== groL – Chaperonin GroEL in Citrobacter rodentium ==

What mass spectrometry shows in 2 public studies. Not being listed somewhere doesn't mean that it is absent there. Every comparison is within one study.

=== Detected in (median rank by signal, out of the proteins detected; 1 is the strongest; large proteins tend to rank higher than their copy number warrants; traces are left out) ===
  colon epithelium (Mus musculus with Citrobacter rodentium): #1500 of 6300 (1 study)

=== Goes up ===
  wild-type C. rodentium-attached cells (6 dpi) vs uninfected — EpCAM+ colonic epithelial cells sorted from distal colon of C57BL/6 mice — 22x (n=3)
  CRM12 C. rodentium-attached cells (6 dpi) vs uninfected — EpCAM+ colonic epithelial cells sorted from distal colon of C57BL/6 mice — 7.8x (n=3)
  C. rodentium-attached vs non-attached cells, wild-type infection at 6 dpi — EpCAM+ colonic epithelial cells sorted from distal colon of C57BL/6 mice — 11x (n=3)
  C. rodentium-attached vs non-attached cells, CRM12 infection at 6 dpi — EpCAM+ colonic epithelial cells sorted from distal colon of C57BL/6 mice — 4.3x (n=3)